**Cilp2, Cartilage intermediate layer protein 2, Mus musculus [D3Z7H8]**

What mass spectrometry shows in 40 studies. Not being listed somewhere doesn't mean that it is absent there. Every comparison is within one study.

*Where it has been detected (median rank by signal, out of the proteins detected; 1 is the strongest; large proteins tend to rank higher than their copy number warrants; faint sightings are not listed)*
tendon; rank 110 of 2300 (3 studies, 47 to 180)
thoracic aorta; rank 500 of 7900 (1 study)
muscle-tendon junction; rank 420 of 3400 (1 study)
soleus muscle; rank 500 of 4200 (7 studies, 230 to 950)
ear dermis; rank 380 of 2000 (1 study)
plantaris muscle; rank 150 of 300 (1 study)
flexor digitorum brevis muscle; rank 380 of 1700 (1 study)
left atrium; rank 1000 of 5300 (2 studies, 990 to 1000)
forepaw; rank 610 of 1800 (1 study)
blood myeloid cells; rank 1200 of 6000 (1 study)
extensor digitorum longus muscle; rank 980 of 3400 (2 studies, 700 to 1300)
right atrium; rank 1400 of 5500 (2 studies, 1200 to 1500)
tibialis anterior muscle; rank 830 of 2000 (3 studies, 580 to 1700)
quadriceps muscle; rank 1100 of 3100 (3 studies, 890 to 2100)
skeletal muscle; rank 1200 of 3200 (8 studies, middle half 1000 to 1500)
gastrocnemius muscle; rank 1400 of 4100 (3 studies, 390 to 3400)
nucleus pulposus; rank 1700 of 4300 (1 study)
triceps brachii muscle; rank 1300 of 2000 (1 study)
heart; rank 2900 of 4700 (2 studies, 1800 to 3900)
diaphragm; rank 3800 of 6100 (1 study)

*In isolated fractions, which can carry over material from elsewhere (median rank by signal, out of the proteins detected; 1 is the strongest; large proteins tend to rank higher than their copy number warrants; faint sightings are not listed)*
tail tendon, soluble fraction; rank 53 of 2600 (1 study)
tail tendon, high salt/SDS extract; rank 47 of 1100 (1 study)
skeletal muscle, insoluble fraction; rank 370 of 1800 (1 study)

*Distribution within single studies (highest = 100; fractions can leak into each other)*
left atrium 100, right atrium 53
tendon 100, muscle-tendon junction 19, skeletal muscle 2

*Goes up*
quiescent primary lung fibroblasts from mice, grown to confluence in culture; 32 °C vs 37 °C, both in 350 mOsm/l medium: 1.5-fold (n=2)
right atrium of male C57BL/6J mice; old (20 months) vs young (3 months): 2.3-fold (n=5)
laser-microdissected type I fibers of soleus and tibialis anterior muscle from mice; homozygous R349P desmin knock-in vs wild type, type I fibers: quantified only in HOM type I (n=3)
tail tendon of 18-week-old female C57BL/6J mice, high-salt and SDS extract fraction; oim/oim vs wild type, C57BL/6J background: 2.4-fold (n=3)
triceps muscle of mice; exercise training vs sedentary: 2-fold (n=5)

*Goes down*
blood serum of adult male C57BL/6JCrl mice; adenine-induced chronic kidney disease vs control diet, both vehicle-treated: 2.1-fold (n=5)
tibial cortical bone of adult male C57BL/6JCrl mice with bone marrow removed; adenine-induced chronic kidney disease vs control diet, both vehicle-treated: 2.3-fold (n=5)
primary hepatocytes isolated from liver of adult male C57BL/6NTac mice and 2D-cultured vs liver of adult male C57BL/6NTac mice; 24 h 2D culture of primary hepatocytes vs whole liver: 2.9-fold (n=8)

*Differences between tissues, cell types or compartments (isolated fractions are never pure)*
heart tissue of mice; left atrium vs left ventricle: quantified only in left atrium (n=3)
soleus muscle of mice, dissected into parts; muscle-tendon junction vs central muscle: 7-fold higher (n=4)
soleus muscle of mice, dissected into parts; tendon vs central muscle: 32-fold higher (n=4)
soleus muscle of mice, dissected into parts; tendon vs muscle-tendon junction: 4.2-fold higher (n=4)